# Dmel\CG4617 (LD46272p), Drosophila melanogaster

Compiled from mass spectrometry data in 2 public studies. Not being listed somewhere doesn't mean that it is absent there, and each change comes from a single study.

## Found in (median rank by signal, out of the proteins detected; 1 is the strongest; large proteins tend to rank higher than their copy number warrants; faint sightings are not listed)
prepupa — rank 3500 of 6900 (1 study)

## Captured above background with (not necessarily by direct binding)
nuclear extracts of Drosophila S2 cells; hangover-FLAG anti-FLAG IP vs untagged control anti-FLAG IP: 4.5x (n=3)
nuclear extracts of Drosophila S2 cells; hangover-GFP anti-GFP IP vs untagged control anti-GFP IP: quantified only in hangover-GFP IP (n=3)